# HexCer 36:4;O2

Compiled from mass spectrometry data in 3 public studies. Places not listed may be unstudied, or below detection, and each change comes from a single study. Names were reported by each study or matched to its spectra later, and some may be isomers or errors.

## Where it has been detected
RCC4 cells (Homo sapiens) [1 study]
mPDAC1 cells (Mus musculus) [1 study]
pancreatic cancer cells (Mus musculus) [1 study]
liver (Mus musculus) [1 study]
brain (Mus musculus) [1 study]

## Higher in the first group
lipid-depleted vs lipid-replete serum, in RPMI [KrasG12D; Trp53-null mouse pancreatic ductal adenocarcinoma cells (mPDAC1) cultured in RPMI-1640]: 2.9-fold (n=3)